## TGFB1 (Transforming growth factor beta-1 proprotein), Gallus gallus

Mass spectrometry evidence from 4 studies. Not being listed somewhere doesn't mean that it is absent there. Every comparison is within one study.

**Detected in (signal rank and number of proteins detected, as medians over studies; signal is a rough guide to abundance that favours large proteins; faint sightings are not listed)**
• DT40 cells [#2900 of 5100 (2 studies, 2000 to 3800)]
• bursa of Fabricius (Gallus gallus with Reticuloendotheliosis virus) [#3900 of 5600 (1 study)]

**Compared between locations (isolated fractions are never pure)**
• migrasomes (collagen) vs cell body — Gallus gallus embryo cells — 2-fold higher (n=3)
• migrasomes (trypsin) vs cell body — Gallus gallus embryo cells — 1.9-fold higher (n=2)